## LOC_Os03g12810 Maf family protein, putative, expressed, Oryza sativa [Q10PL9]

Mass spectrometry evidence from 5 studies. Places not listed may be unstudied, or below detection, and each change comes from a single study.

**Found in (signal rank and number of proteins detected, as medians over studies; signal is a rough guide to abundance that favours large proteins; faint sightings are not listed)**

leaf | rank 1500 of 7500 (5 studies, 480 to 3000)
leaf (Oryza sativa with Magnaporthe oryzae) | rank 1100 of 2300 (1 study)
seed | rank 3700 of 6000 (1 study)

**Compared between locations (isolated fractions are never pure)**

seed vs leaf [Oryza sativa]: 2.5× lower (n=3)